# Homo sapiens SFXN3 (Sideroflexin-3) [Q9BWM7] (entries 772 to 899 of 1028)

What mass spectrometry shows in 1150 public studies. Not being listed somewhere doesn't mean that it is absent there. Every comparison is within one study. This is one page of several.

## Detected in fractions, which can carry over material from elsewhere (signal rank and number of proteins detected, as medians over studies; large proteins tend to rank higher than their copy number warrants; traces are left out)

- NBL-S cells, plasma membrane; no. 1000 of 4800 (1 study)
- cerebral cortex, synaptoneurosomes; no. 1100 of 5400 (1 study)
- spinal cord, synaptoneurosomes; no. 1100 of 5500 (1 study)
- IMR-5 cells, plasma membrane; no. 1000 of 4500 (1 study)
- fibroblasts, organelles; no. 1300 of 6700 (1 study)
- neuroblastoma xenograft, plasma membrane; no. 1000 of 4300 (1 study)
- U2OS cells, chromatin; no. 880 of 3100 (1 study)
- retina, lysis buffer extract; no. 1100 of 4400 (1 study)
- vascular smooth muscle cells, extracellular vesicles; no. 1100 of 3900 (1 study)
- BEAS-2B cells, cytoplasm; no. 1100 of 3800 (1 study)
- foreskin fibroblasts, nucleus; no. 1200 of 4500 (1 study)
- fibroblasts, organelles (Homo sapiens with Murine respirovirus); no. 1400 of 6700 (1 study)
- hippocampus, lysis buffer extract; no. 1200 of 4300 (1 study)
- 16HBE14o- cells, microvesicles (Homo sapiens with Mycobacteroides abscessus); no. 1300 of 4500 (1 study)
- fibroblasts, nucleus; no. 1800 of 6600 (1 study)
- fibroblasts, nucleus (Homo sapiens with Murine respirovirus); no. 1800 of 6600 (1 study)

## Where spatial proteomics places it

- mitochondrion; U2OS cells, NCI-H1568 cells, NCI-H1975 cells, NCI-H2009 cells, NCI-H727 cells, Flp-In 293 cells, MRC-5 cells, fibroblasts, HFFF2 cells, HEK293 cells, THP-1 cells, A549 cells

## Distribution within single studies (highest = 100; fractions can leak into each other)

- autonomic ganglia cancer cell lines 100, pleura cancer cell lines 92, central nervous system cancer cell lines 80, biliary tract cancer cell lines 78, down to haematopoietic and lymphoid cancer cell lines 22
- MDA-MB-157 cells 100, HCC1143 cells 46, T47D cells 44, SUM149PT cells 43, down to HCC1419 cells 25
- MDA-MB-231 cells 100, SUM185PE cells 69, MDA-MB-453 cells 63, HCC2157 cells 62, down to HCC1599 cells 38
- cortical neurons 100, neural progenitor cells 33, induced pluripotent stem cells 32
- hepatic stellate cells 100, Kupffer cells 71, liver sinusoidal endothelial cells 63, hepatocytes 1
- foreskin fibroblasts 100, embryoid bodies 6, induced pluripotent stem cells 3
- foreskin fibroblasts 100, embryoid bodies 45, embryonic stem cells 33
- foreskin fibroblasts 100, embryoid bodies 25, embryonic stem cells 22
- SEM cells cell surface 100, SUP-B15 cells cell surface 58, BV-173 cells cell surface 56, TOM-1 cells cell surface 51, down to BEL-1 cells cell surface 13
- OCI-AML3 cells 100, MV4-11 cells 92, MOLM-13 cells 85, THP-1 cells 70, down to HEL92.1.7 cells 6
- TMD5 cells 100, SEM cells 88, Kasumi-10 cells 84, TALL-104 cells 80, down to HPB-ALL cells 21
- foreskin fibroblasts 100, 2102Ep cells 11, embryonic stem cells 7
- Caco-2 cells membranes 100, PNT2 cells membranes 33
- fractions of trophectoderm stem cells: nanovesicles 100, whole 29, extracellular vesicles 7
- SK-N-AS cells 100, CAL-33 cells 19, Jurkat cells 7, HEK293T cells 2
- stromal vascular fraction 100, white adipose tissue 29, adipocytes 13
- RPE1 cells 100, U2OS cells 93, HCT116 cells 16, HEK293T cells 5
- SNU-387 cells 100, HLF cells 39, HLE cells 36, PH5CH hepatocytes 31, down to HuH-1 cells 4
- SK-MEL-147 cells 100, SK-MEL-2 cells 77, NCI-H1975 cells 45, BLM cells 32, down to A431 cells 7
- Panc 10.05 cells 100, HPAC cells 88, SW1990 cells 61, AsPC-1 cells 52, down to PANC-1 cells 26
- SNU-387 cells 100, HLF cells 39, PH5CM-LTb1 cells 39, PH5CH-LTm cells 37, down to HuH-1 cells 4
- astrocytes 100, GIN8 cells 57, GIN28 cells 39, GIN31 cells 36
- astrocytes membranes 100, GIN8 cells membranes 49, GIN28 cells membranes 36, GIN31 cells membranes 32
- KURAMOCHI cells 100, SK-OV-3 cells 80, CaOV3 cells 73, JHOC-5 cells 67, down to OVSAHO cells 31
- gastric tumor stroma 100, gastric tumor tissue 89, gastric tumor tissue immune cells 36
- MCF10A cells 100, MDA-MB-231 cells 98, BT-549 cells 3
- fractions of MDA-MB-231 cells: blebbisomes 100, motile vesicles 87, large extracellular vesicles 39, small extracellular vesicles 1

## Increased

- human 1BR3-hTERT immortalized fibroblasts; 6 Gy irradiation (48 h) vs untreated, in PBRM1 knockout cells: 1.7x (n=2)
- human 22Rv1 prostate cancer cells; long-term zinc treatment vs untreated: 1.5x (n=3)
- human A549 lung adenocarcinoma cells; bleomycin (60 ug/mL, 72 h) vs DMSO control: 1.6x (n=5)
- human A549 lung carcinoma cells; cisplatin vs dimethylformamide vehicle: 1.6x (n=5)
- human ASC/TERT1 adipose-derived mesenchymal stem cells carrying an empty vector; osteogenic induction for 14 days vs growth medium (day 0), mock control cells: 1.9x (n=3)
- human ASC/TERT1 adipose-derived mesenchymal stem cells carrying a control shRNA vector; osteogenic induction for 14 days vs growth medium (day 0), control shRNA cells: 2.1x (n=3)
- human bone marrow-derived mesenchymal stromal cells expanded in culture; adipogenic differentiation (14 days) vs undifferentiated: 1.8x (n=5)
- engineered cardiac microtissues from human embryonic stem cell-derived cardiomyocytes and fibroblasts; hESC-macrophage engraftment vs no macrophages, day 14: 1.6x (n=9)
- chronically stimulated human primary CD8+ T cells expanded in culture; TWS119 (7 µmol/L) vs DMSO: 2.1x (n=3)
- human cerebral organoids derived from stem cells; day 25 vs day 0 of differentiation: 1.5x (n=4)
- human cerebral organoids derived from stem cells; day 43 vs day 0 of differentiation: 1.6x (n=4)
- human cerebral organoids derived from stem cells; day 70 vs day 0 of differentiation: 1.9x (n=4)
- human cerebral organoids derived from stem cells; day 120 vs day 0 of differentiation: 2.1x (n=4)
- colorectal adenocarcinoma tissue of colorectal cancer patients vs colonic mucosa of colorectal cancer patients; colorectal adenocarcinoma vs matched benign colonic mucosa: 1.7x (n=15)
- cortical neurons differentiated from human induced pluripotent stem cells vs neural progenitor cells differentiated from human induced pluripotent stem cells; neurons vs neural progenitor cells: 2.8x (n=6)
- 10-week cortical organoids differentiated from human induced pluripotent stem cells vs human induced pluripotent stem cells (UCLiOO017-A-1 line); cortical organoids (IDMA medium) vs undifferentiated iPSCs: quantified only in IDMA organoid (n=3)
- 10-week cortical organoids differentiated from human induced pluripotent stem cells vs human induced pluripotent stem cells (UCLiOO017-A-1 line); cortical organoids (BrainPhys medium) vs undifferentiated iPSCs: quantified only in BrainPhys organoid (n=3)
- cultured human cells; FBL knockdown vs scrambled control, 48 h: 1.4x (n=3)
- cultured human cells; FBL knockdown vs scrambled control, 96 h: 1.8x (n=3)
- normal human dermal fibroblasts cultured in vitro; conversion into adipocyte-like cells vs non-converted fibroblasts: 1.5x (n=6)
- human neural stem cells differentiated in culture for 14 days vs human neural stem cells in culture; 14 days of differentiation (PBS) vs undifferentiated: 2.2x (n=3)
- human neocortex-derived neuroepithelial stem cell cultures; 30 days of differentiation vs undifferentiated stem cells: 1.9x (n=3)
- human neocortex-derived neuroepithelial stem cell cultures; 60 days of differentiation vs undifferentiated stem cells: 2.5x (n=3)
- human neocortex-derived neuroepithelial stem cell cultures; 90 days of differentiation vs undifferentiated stem cells: 2x (n=3)
- human neocortex-derived neuroepithelial stem cell cultures; 120 days of differentiation vs undifferentiated stem cells: 3x (n=2)
- embryoid bodies differentiated from human H9 embryonic stem cells vs human H9 embryonic stem cells; embryoid body differentiation vs undifferentiated stem cells: 1.4x (n=3)
- human EW-1 Ewing sarcoma cells with doxycycline-inducible EWSR1-FLI1 shRNA; doxycycline-induced EWSR1-FLI1 knockdown vs untreated: 2.1x (n=3)
- human GSC456 glioblastoma stem cells; YRDC knockdown vs control knockdown, both in high threonine medium: 2.4x (n=4)
- human HCC827 lung adenocarcinoma cells; gefitinib-resistant HCC827/GR vs parental HCC827: 2.3x (n=3)
- human HEK293 cells; ATP5F1B knockout vs wild type: 1.5x (n=3)
- human HEK293 wild-type cells; hypoxia (1% O2, 1 week) vs normoxia (21% O2): 1.7x (n=3)
- human HEK293T cells; chronic heat stress 39 °C for 4 days vs 37 °C, wild type: 1.6x (n=3)
- human HEK293T cells; chronic heat stress 39 °C for 1 day vs 37 °C, Hsp90α knockout: 1.7x (n=3)
- human HEK293T cells; chronic heat stress 39 °C for 4 days vs 37 °C, Hsp90β knockout: 1.6x (n=3)
- human HL-60 clone 15 cells; sodium butyrate plus IL-5 (5 days) vs undifferentiated: 1.6x (n=4)
- human HMC3 microglial cells; Torin2 (24 h) vs DMSO: 1.6x (n=3)
- human HT29 colorectal cancer cells; PHD2 and GSTP1 double knockout vs control: 2.2x (n=3)
- ionizing radiation-induced senescent human hTERT RPE-1 cells; PRDX6 siRNA vs non-targeting siRNA, in senescent cells: 1.9x (n=8)
- human Huh7 hepatoma cells; MERS-CoV infection (24 h) vs mock: 1.3x (n=3)
- human IMR-32 neuroblastoma cells stably transduced with shRNA lentivirus; PHLDA1 silencing vs control shRNA: 1.9x (n=5)
- NP-40-insoluble fraction of human IMR90 lung fibroblasts; replicative senescent vs proliferative: 1.6x (n=4)
- NP-40-insoluble fraction of human IMR90 lung fibroblasts; replicative senescent vs proliferative, both ATP-supplemented: 1.8x (n=4)
- NP-40-soluble fraction of human IMR90 lung fibroblasts; replicative senescent vs proliferative, both ATP-supplemented: 1.6x (n=4)
- total lysate of human IMR90 lung fibroblasts; replicative senescent vs proliferative: 1.6x (n=4)
- proliferative early-passage human IMR90 lung fibroblasts; Inflachromene (5 days) vs untreated: 1.7x (n=3)
- induced hepatocytes differentiated from human iPSCs in culture vs human induced pluripotent stem cells; induced hepatocytes vs iPSCs, both control: quantified only in iHep control (n=5)
- human hiPSC-derived Ngn2-induced neurons vs human hiPSCs; Ngn2-induced neurons (18 days) vs hiPSCs: 300x (n=2)
- H9 human embryonic stem cells differentiating into induced neurons by NGN2 induction; day 1 vs day 0 of neuronal differentiation: 2.1x (n=2)
- H9 human embryonic stem cells differentiating into induced neurons by NGN2 induction; day 2 vs day 0 of neuronal differentiation: 2.7x (n=2)
- H9 human embryonic stem cells differentiating into induced neurons by NGN2 induction; day 4 vs day 0 of neuronal differentiation: 3x (n=2)
- H9 human embryonic stem cells differentiating into induced neurons by NGN2 induction; day 6 vs day 0 of neuronal differentiation: 3x (n=2); this study has 4 more such comparisons
- human iPSC-derived NGN2-induced glial-free excitatory neurons (igNeurons) differentiated from iPSCs; day 15 vs day 9 of differentiation: 3.6x (n=3)
- human iPSC-derived cardiomyocytes; day 60 vs day 5 of maturation, wild type: 39x (n=3)
- human iPSC-derived cardiomyocytes; day 60 vs day 5 of maturation, cTnC D65A mutant: 5.9x (n=3)
- human induced pluripotent stem cells differentiated into keratinocytes in culture; day 17 of differentiation vs day 0: quantified only in Day 17 (n=5)
- human induced pluripotent stem cells differentiated into keratinocytes in culture; passage 0 vs day 17 of differentiation: 1.8x (n=5)
- human KOLF2.1J iPSCs differentiated into neurons in culture; day 7 of neuronal differentiation vs undifferentiated iPSCs: 3.7x (n=5)
- human KOLF2.1J iPSCs differentiated into neurons in culture; day 10 of neuronal differentiation vs undifferentiated iPSCs: 11x (n=5)
- human KOLF2.1J iPSCs differentiated into neurons in culture; day 14 of neuronal differentiation vs undifferentiated iPSCs: 22x (n=5)
- human KOLF2.1J iPSCs differentiated into neurons in culture; day 21 of neuronal differentiation vs undifferentiated iPSCs: 35x (n=5)
- human KOLF2.1J iPSCs differentiated into neurons in culture; day 28 of neuronal differentiation vs undifferentiated iPSCs: 48x (n=5)
- human Ff-I01 iPSCs differentiated into hepatocyte-like cells in 2D culture; day 13 of differentiation vs day 0 iPSCs: 1.6x (n=3)
- human Ff-I01 iPSCs differentiated into hepatocyte-like cells in 2D culture; day 17 of differentiation vs day 0 iPSCs: 9.3x (n=2)
- human Ff-I01 iPSCs differentiated into hepatocyte-like cells in 2D culture; day 21 of differentiation vs day 0 iPSCs: 8.1x (n=3)
- human JMSU1 bladder cancer cells; erdafitinib-resistant vs parental: 1.8x (n=3)
- chronically BRAF-inhibitor adapted human K029A melanoma cells; pitavastatin (24 h) vs DMSO, in LacZ-expressing cells: 1.3x (n=3)
- human K562 chronic myeloid leukemia cells and their imatinib-resistant derivative ImR; imatinib-resistant ImR vs parental K562, both drug-free: 1.7x (n=4)
- formalin-fixed paraffin-embedded liver tissue from patients with hepatocellular carcinoma; lymphocyte-rich hepatocellular carcinoma vs adjacent normal tissue: 2.9x (n=13)
- immune cell-depleted cell pellets (tumor, hepatocyte and stromal cells) from liver tissue of patients with hepatocellular carcinoma; hepatocellular carcinoma tumor vs adjacent non-tumorous liver: 1.7x (n=29)
- RIPA-soluble protein fraction of human liver tissue; severe alcohol-related hepatitis vs healthy liver: 2.1x (n=11)
- RIPA-insoluble protein fraction of human liver tissue; severe alcohol-related hepatitis vs healthy liver: quantified only in Alcoholic hepatitis (n=11)
- human LNCaP cells; compound T (48 h) vs DMSO: 1.6x (n=3)
- human LUHMES cells differentiated towards neurons in culture; day 15 of differentiation vs day 0, wild type: 9.6x (n=3)
- membrane proteins from human lung adenocarcinoma cell lines; CL1-5 cell line vs CL1-0 cell line: 1.7x (n=3)
- monocyte-derived myeloid cells from healthy human blood donors vs monocytes from healthy human blood donors; M1 macrophages vs monocytes: 2.2x (n=3)
- monocyte-derived myeloid cells from healthy human blood donors vs monocytes from healthy human blood donors; M2 macrophages vs monocytes: 2.3x (n=3)
- human MCF10A cells; TGF-β1 (10 days) vs untreated: 1.8x (n=2)
- human MDA-MB-231 breast cancer cells; palbociclib (7 days) vs DMSO, in serum-containing medium: 2.9x (n=2)
- human MDA-MB-231 breast cancer cells; palbociclib (7 days) vs DMSO, serum-free medium for the last 24 h: 2.8x (n=3)
- human MDA-MB-231 triple-negative breast cancer cells; radioresistant vs parental (radiosensitive): 1.7x (n=3)
- human MHH-ES-1 Ewing sarcoma cells with doxycycline-inducible EWSR1-FLI1 shRNA; doxycycline-induced EWSR1-FLI1 knockdown vs untreated: 1.8x (n=3)
- hSYN1::dTomato-positive cells FACS-sorted from telencephalic organoids grown from human H9 dual reporter stem cells; day 120 vs day 40 in hSYN1::dTomato+ neurons: 1.5x (n=3)
- human OCI-Ly18 diffuse large B cell lymphoma cells; DOT1L inhibitor plus EZH2 inhibitor vs DMSO: 1.9x (n=4)
- human OCI-Ly8 diffuse large B cell lymphoma cells; DOT1L inhibitor plus EZH2 inhibitor vs DMSO: 1.5x (n=4)